C2H2-type domain-containing protein (5572229) in Aedes aegypti

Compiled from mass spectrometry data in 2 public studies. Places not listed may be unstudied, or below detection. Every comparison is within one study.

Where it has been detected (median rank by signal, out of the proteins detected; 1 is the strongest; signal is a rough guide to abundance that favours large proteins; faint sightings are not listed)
- Aag-2 cells (Aedes aegypti with Chikungunya virus) [rank 610 of 1300 (1 study)]
- Aag-2 cells [rank 720 of 1400 (1 study)]
- testis (Aedes aegypti with Wolbachia pipientis) [rank 1400 of 2400 (1 study)]